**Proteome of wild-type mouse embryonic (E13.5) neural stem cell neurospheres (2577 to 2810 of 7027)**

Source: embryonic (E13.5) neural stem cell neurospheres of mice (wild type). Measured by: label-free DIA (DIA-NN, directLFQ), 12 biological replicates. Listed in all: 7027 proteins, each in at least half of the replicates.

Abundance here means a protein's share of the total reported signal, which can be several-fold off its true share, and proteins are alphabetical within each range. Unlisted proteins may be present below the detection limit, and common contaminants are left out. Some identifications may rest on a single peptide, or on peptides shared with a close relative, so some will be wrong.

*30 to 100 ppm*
• Aaas Aladin [P58742]
• Acap2 Arf-GAP with coiled-coil, ANK repeat and PH domain-containing protein 2 [Q6ZQK5]
• Acsf3 Malonate--CoA ligase ACSF3, mitochondrial [Q3URE1]
• Actbl2 Beta-actin-like protein 2 [Q8BFZ3]
• Adissp Adipose-secreted signaling protein [Q9D1K7]
• Adpgk ADP-dependent glucokinase [Q8VDL4]
• Akt1 RAC-alpha serine/threonine-protein kinase [P31750]
• Akt2 RAC-beta serine/threonine-protein kinase [Q60823]
• Amdhd2 N-acetylglucosamine-6-phosphate deacetylase [Q8JZV7]
• Anapc2 Anaphase-promoting complex subunit 2 [Q8BZQ7]
• Ano6 Anoctamin-6 [Q6P9J9]
• Ap3m1 AP-3 complex subunit mu-1 [Q9JKC8]
• Arhgef40 Rho guanine nucleotide exchange factor 40 [Q3UPH7]
• Arl2 ADP-ribosylation factor-like protein 2 [Q9D0J4]
• Arl2bp ADP-ribosylation factor-like protein 2-binding protein [Q9D385]
• Arl6 ADP-ribosylation factor-like protein 6 [O88848]
• Arl8b ADP-ribosylation factor-like protein 8B [Q9CQW2]
• Armc6 Armadillo repeat-containing protein 6 [Q8BNU0]
• Arvcf Splicing regulator ARVCF [P98203]
• Asl Argininosuccinate lyase [Q91YI0]
• Atl2 Atlastin-2 [Q6PA06]
• Atp6ap1 V-type proton ATPase subunit S1 [Q9R1Q9]
• Atp6v0d1 V-type proton ATPase subunit d 1 [P51863]
• Baiap2 BAR/IMD domain-containing adapter protein 2 [Q8BKX1]
• Bcat1 Branched-chain-amino-acid aminotransferase, cytosolic [P24288]
• Bcl2l13 Bcl-2-like protein 13 [P59017]
• Bmpr2 Bone morphogenetic protein receptor type-2 [O35607]
• Bms1 BMS1 homolog, ribosome assembly protein (Yeast) [Q6PGF5]
• Camsap2 Calmodulin-regulated spectrin-associated protein 2 [Q8C1B1]
• Ccdc22 Coiled-coil domain-containing protein 22 [Q9JIG7]
• Ccnd1 G1/S-specific cyclin-D1 [P25322]
• Cers1 Ceramide synthase 1 [P27545]
• Cfap20 Cilia- and flagella-associated protein 20 [Q8BTU1]
• Chd8 Chromodomain-helicase-DNA-binding protein 8 [Q09XV5]
• Ciao1 Probable cytosolic iron-sulfur protein assembly protein CIAO1 [Q99KN2]
• Clcc1 Chloride channel CLIC-like protein 1 [Q99LI2]
• Clcn6 H(+)/Cl(-) exchange transporter 6 [O35454]
• Clpb Mitochondrial disaggregase [Q60649]
• Cnot3 CCR4-NOT transcription complex subunit 3 [Q8K0V4]
• Commd2 COMM domain-containing protein 2 [Q8BXC6]
• Cox5a Cytochrome c oxidase subunit 5A, mitochondrial [P12787]
• Crnkl1 Crooked neck-like protein 1 [P63154]
• Cul7 Cullin-7 [Q8VE73]
• Cyb5b Cytochrome b5 type B [Q9CQX2]
• Dcaf7 DDB1- and CUL4-associated factor 7 [P61963]
• Ddhd1 Phospholipase DDHD1 [Q80YA3]
• Ddx41 Probable ATP-dependent RNA helicase DDX41 [Q91VN6]
• Ddx51 ATP-dependent RNA helicase DDX51 [Q6P9R1]
• Ddx56 Probable ATP-dependent RNA helicase DDX56 [Q9D0R4]
• Dennd2a DENN domain-containing protein 2A [Q8C4S8]
• Dip2a Disco-interacting protein 2 homolog A [Q8BWT5]
• Dip2c Disco interacting protein 2 homolog C [E9PWR4]
• Dmap1 DNA methyltransferase 1-associated protein 1 [Q9JI44]
• Dnajb4 DnaJ homolog subfamily B member 4 [Q9D832]
• Dus3l tRNA-dihydrouridine(47) synthase [NAD(P)(+)]-like [Q91XI1]
• Dusp3 Dual specificity protein phosphatase 3 [Q9D7X3]
• Eefsec Selenocysteine-specific elongation factor [Q9JHW4]
• Eif2b2 Translation initiation factor eIF2B subunit beta [Q99LD9]
• Elmo2 Engulfment and cell motility protein 2 [Q8BHL5]
• Emc3 ER membrane protein complex subunit 3 [Q99KI3]
• Emd Emerin [O08579]
• Emg1 Ribosomal RNA small subunit methyltransferase NEP1 [O35130]
• Eml4 Echinoderm microtubule-associated protein-like 4 [Q3UMY5]
• Enoph1 Enolase-phosphatase E1 [Q8BGB7]
• Epb41l5 Band 4.1-like protein 5 [Q8BGS1]
• Erh Enhancer of rudimentary homolog [P84089]
• Evi5l Ecotropic viral integration site 5 like [H3BKQ3]
• Exosc6 Exosome complex component MTR3 [Q8BTW3]
• Exosc7 Exosome complex exonuclease RRP42 [Q9D0M0]
• Fbln2 Fibulin-2 [P37889]
• Fnbp1 Formin-binding protein 1 [Q80TY0]
• Fnbp1l Formin-binding protein 1-like [Q8K012]
• Frg1 Protein FRG1 [P97376]
• Frmd8 FERM domain-containing protein 8 [Q3UFK8]
• Fsd1 Fibronectin type III and SPRY domain-containing protein 1 [Q7TPM6]
• Fundc2 FUN14 domain-containing protein 2 [Q9D6K8]
• Gde1 Glycerophosphodiester phosphodiesterase 1 [Q9JL56]
• Get4 Golgi to ER traffic protein 4 homolog [Q9D1H7]
• Gfm2 Ribosome-releasing factor 2, mitochondrial [Q8R2Q4]
• Glb1l2 Beta-galactosidase-1-like protein 2 [Q3UPY5]
• Gmpr2 GMP reductase 2 [Q99L27]
• Gnao1 Guanine nucleotide-binding protein G(o) subunit alpha [P18872]
• Golga5 Golgin subfamily A member 5 [Q9QYE6]
• Grk2 Beta-adrenergic receptor kinase 1 [Q99MK8]
• Gtf2b Transcription initiation factor IIB [P62915]
• H2ac21 Histone H2A type 2-B [Q64522]
• Hat1 Histone acetyltransferase type B catalytic subunit [Q8BY71]
• Heatr5b HEAT repeat-containing protein 5B [Q8C547]
• Hm13 Signal peptide peptidase [Q9D8V0]
• Hprt1 Hypoxanthine-guanine phosphoribosyltransferase [P00493]
• Hsd17b11 Estradiol 17-beta-dehydrogenase 11 [Q9EQ06]
• Impact Protein IMPACT [O55091]
• Ints10 Integrator complex subunit 10 [Q8K2A7]
• IntS13 Integrator complex subunit 13 [Q8QZV7]
• Irf2bp1 Interferon regulatory factor 2-binding protein 1 [Q8R3Y8]
• Irf3 Interferon regulatory factor 3 [P70671]
• Kat7 Histone acetyltransferase KAT7 [Q5SVQ0]
• Kif11 Kinesin-like protein KIF11 [Q6P9P6]
• Klc4 Kinesin light chain 4 [Q9DBS5]
• Lancl2 LanC-like protein 2 [Q9JJK2]
• Ldah Lipid droplet-associated hydrolase [Q8BVA5]
• Lemd2 LEM domain-containing protein 2 [Q6DVA0]
• Lin7c Protein lin-7 homolog C [O88952]
• Lrrc8a Volume-regulated anion channel subunit LRRC8A [Q80WG5]
• Lsm7 U6 snRNA-associated Sm-like protein LSm7 [Q9CQQ8]
• Luc7l Putative RNA-binding protein Luc7-like 1 [Q9CYI4]
• Mak16 Protein MAK16 homolog [Q8BGS0]
• Man1b1 Endoplasmic reticulum mannosyl-oligosaccharide 1,2-alpha-mannosidase [A2AJ15]
• Man2c1 Alpha-mannosidase 2C1 [Q91W89]
• Mecp2 Methyl-CpG-binding protein 2 [Q9Z2D6]
• Memo1 Protein MEMO1 [Q91VH6]
• Mfap1a/Mfap1b Microfibrillar-associated protein 1A [C0HKD8]
• Mgll Monoglyceride lipase [O35678]
• Mios GATOR2 complex protein MIOS [Q8VE19]
• Mospd2 Motile sperm domain-containing protein 2 [Q9CWP6]
• Mpc2 Mitochondrial pyruvate carrier 2 [Q9D023]
• Mrpl23 Large ribosomal subunit protein uL23m [O35972]
• Mrpl4 Large ribosomal subunit protein uL4m [Q9DCU6]
• Mrpl41 Large ribosomal subunit protein mL41 [Q9CQN7]
• Mthfd2 Bifunctional methylenetetrahydrofolate dehydrogenase/cyclohydrolase, mitochondrial [P18155]
• Mtmr10 Myotubularin-related protein 10 [Q7TPM9]
• Mtx2 Metaxin-2 [O88441]
• Myo10 Unconventional myosin-X [F8VQB6]
• Myorg Myogenesis-regulating glycosidase [Q69ZQ1]
• Nacc1 Nucleus accumbens-associated protein 1 [Q7TSZ8]
• Nbas Neuroblastoma amplified sequence [E9Q411]
• Ndufa11 NADH dehydrogenase [ubiquinone] 1 alpha subcomplex subunit 11 [Q9D8B4]
• Necap1 Adaptin ear-binding coat-associated protein 1 [Q9CR95]
• Nek7 Serine/threonine-protein kinase Nek7 [Q9ES74]
• Nkrf NF-kappa-B-repressing factor [Q8BY02]
• Nob1 RNA-binding protein NOB1 [Q8BW10]
• Nop10 H/ACA ribonucleoprotein complex subunit 3 [Q9CQS2]
• Nop16 Nucleolar protein 16 [Q9CPT5]
• Npas3 Neuronal PAS domain-containing protein 3 [Q9QZQ0]
• Nvl Nuclear valosin-containing protein-like [Q9DBY8]
• Obsl1 Obscurin-like protein 1 [D3YYU8]
• Osbpl1a Oxysterol-binding protein-related protein 1 [Q91XL9]
• P10404 MLV-related proviral Env polyprotein
• Pcbp4 Poly(rC)-binding protein 4 [P57724]
• Pcif1 mRNA (2'-O-methyladenosine-N(6)-)-methyltransferase [P59114]
• Pcyt2 Ethanolamine-phosphate cytidylyltransferase [Q922E4]
• Pdcd5 Programmed cell death protein 5 [P56812]
• Pdk2 [Pyruvate dehydrogenase (acetyl-transferring)] kinase isozyme 2, mitochondrial [Q9JK42]
• Pelp1 Proline-, glutamic acid- and leucine-rich protein 1 [Q9DBD5]
• Pgrmc1 Membrane-associated progesterone receptor component 1 [O55022]
• Pigt GPI-anchor transamidase component PIGT [Q8BXQ2]
• Pik3r4 Phosphoinositide 3-kinase regulatory subunit 4 [Q8VD65]
• Pip4k2b Phosphatidylinositol 5-phosphate 4-kinase type-2 beta [Q80XI4]
• Pkn1 Serine/threonine-protein kinase N1 [P70268]
• Polr2c DNA-directed RNA polymerase II subunit RPB3 [P97760]
• Pop1 Processing of 1, ribonuclease P/MRP family, (S. cerevisiae) [Q8K205]
• Ppp1r18 Phostensin [Q8BQ30]
• Ppp4c Serine/threonine-protein phosphatase 4 catalytic subunit [P97470]
• Ppp4r1 Serine/threonine-protein phosphatase 4 regulatory subunit 1 [Q8K2V1]
• Prkaa1 5'-AMP-activated protein kinase catalytic subunit alpha-1 [Q5EG47]
• Prune1 Exopolyphosphatase PRUNE1 [Q8BIW1]
• Psmg1 Proteasome assembly chaperone 1 [Q9JK23]
• Ptbp3 Polypyrimidine tract-binding protein 3 [Q8BHD7]
• Ptgr2 Prostaglandin reductase 2 [Q8VDQ1]
• Qrsl1 Glutamyl-tRNA(Gln) amidotransferase subunit A, mitochondrial [Q9CZN8]
• Rbm15b Putative RNA-binding protein 15B [Q6PHZ5]
• Rbmx RNA-binding motif protein, X chromosome [Q9WV02]
• Rfc3 Replication factor C subunit 3 [Q8R323]
• Rhob Rho-related GTP-binding protein RhoB [P62746]
• Rnaseh2b Ribonuclease H2 subunit B [Q80ZV0]
• Rpl22l1 Ribosomal protein eL22-like 1 [Q9D7S7]
• Rpl37a Large ribosomal subunit protein eL43 [P61514]
• Rpl7l1 Large ribosomal subunit protein uL30-like 1 [Q9D8M4]
• Rragb/Rraga Ras-related GTP-binding protein B [Q6NTA4]
• Safb2 Scaffold attachment factor B2 [Q80YR5]
• Sarm1 NAD(+) hydrolase SARM1 [Q6PDS3]
• Sars2 Serine--tRNA ligase, mitochondrial [Q9JJL8]
• Scfd2 Sec1 family domain-containing protein 2 [Q8BTY8]
• Scrn1 Secernin-1 [Q9CZC8]
• Scyl1 N-terminal kinase-like protein [Q9EQC5]
• Sdf2 Stromal cell-derived factor 2 [Q9DCT5]
• Sec11c Signal peptidase complex catalytic subunit SEC11C [Q9D8V7]
• Setd3 Actin-histidine N-methyltransferase [Q91WC0]
• Sh3bp4 SH3 domain-binding protein 4 [Q921I6]
• Sik3 Serine/threonine-protein kinase SIK3 [Q6P4S6]
• Skic2 Superkiller complex protein 2 [Q6NZR5]
• Slc25a13 Electrogenic aspartate/glutamate antiporter SLC25A13, mitochondrial [Q9QXX4]
• Slk STE20-like serine/threonine-protein kinase [O54988]
• Smarcal1 SWI/SNF-related matrix-associated actin-dependent regulator of chromatin subfamily A-like protein 1 [Q8BJL0]
• Smndc1 Survival of motor neuron-related-splicing factor 30 [Q8BGT7]
• Smoc1 SPARC-related modular calcium-binding protein 1 [Q8BLY1]
• Spag7 Sperm-associated antigen 7 [Q7TNE3]
• Srpk1 SRSF protein kinase 1 [O70551]
• Srpra Signal recognition particle receptor subunit alpha [Q9DBG7]
• Ssr4 Translocon-associated protein subunit delta [Q62186]
• Stag1 Cohesin subunit SA-1 [Q9D3E6]
• Stk24 Serine/threonine-protein kinase 24 [Q99KH8]
• Stx7 Syntaxin-7 [O70439]
• Tagln3/Tagln2 Transgelin-3 [Q9R1Q8]
• Tbc1d10b TBC1 domain family member 10B [Q8BHL3]
• Tbc1d5 TBC1 domain family member 5 [Q80XQ2]
• Tdp1 Tyrosyl-DNA phosphodiesterase 1 [Q8BJ37]
• Terf2 Telomeric repeat-binding factor 2 [O35144]
• Tgs1 Trimethylguanosine synthase [Q923W1]
• Thoc5 THO complex subunit 5 homolog [Q8BKT7]
• Thy1 Thy-1 membrane glycoprotein [P01831]
• Tia1/Tial1 Cytotoxic granule associated RNA binding protein TIA1 [P52912]
• Tm9sf2 Transmembrane 9 superfamily member 2 [P58021]
• Tm9sf4 Transmembrane 9 superfamily member 4 [Q8BH24]
• Tmem33 Transmembrane protein 33 [Q9CR67]
• Tmem63b Mechanosensitive cation channel TMEM63B [Q3TWI9]
• Top3b DNA topoisomerase 3-beta-1 [Q9Z321]
• Tpx2 Targeting protein for Xklp2 [A2APB8]
• Trabd TraB domain-containing protein [Q99JY4]
• Ttc28 Tetratricopeptide repeat protein 28 [Q80XJ3]
• Uap1l1 UDP-N-acetylhexosamine pyrophosphorylase-like protein 1 [Q3TW96]
• Ube3c Ubiquitin-protein ligase E3C [Q80U95]
• Ubfd1 Ubiquitin domain-containing protein UBFD1 [Q78JW9]
• Ubr1 E3 ubiquitin-protein ligase UBR1 [O70481]
• Ubr2 E3 ubiquitin-protein ligase UBR2 [Q6WKZ8]
• Ubr3 E3 ubiquitin-protein ligase UBR3 [Q5U430]
• Ubxn4 UBX domain-containing protein 4 [Q8VCH8]
• Ubxn6 UBX domain-containing protein 6 [Q99PL6]
• Usp8 Ubiquitin carboxyl-terminal hydrolase 8 [Q80U87]
• Utp18 U3 small nucleolar RNA-associated protein 18 homolog [Q5SSI6]
• Vcan Versican core protein [Q62059]
• Vmp1 Vacuole membrane protein 1 [Q99KU0]
• Vps13a Intermembrane lipid transfer protein VPS13A [Q5H8C4]
• Vps33a Vacuolar protein sorting-associated protein 33A [Q9D2N9]
• Vta1 Vacuolar protein sorting-associated protein VTA1 homolog [Q9CR26]
• Wapl Wings apart-like protein homolog [Q65Z40]
• Wasl Actin nucleation-promoting factor WASL [Q91YD9]
• Wiz Protein Wiz [O88286]
• Yif1b Protein YIF1B [Q9CX30]
• Ythdc2 3'-5' RNA helicase YTHDC2 [B2RR83]
• Ythdf2 YTH domain-containing family protein 2 [Q91YT7]
• Zc3h18 Zinc finger CCCH domain-containing protein 18 [Q0P678]
• Zc3h4 Zinc finger CCCH domain-containing protein 4 [Q6ZPZ3]
• Zmym2 Zinc finger MYM-type protein 2 [Q9CU65]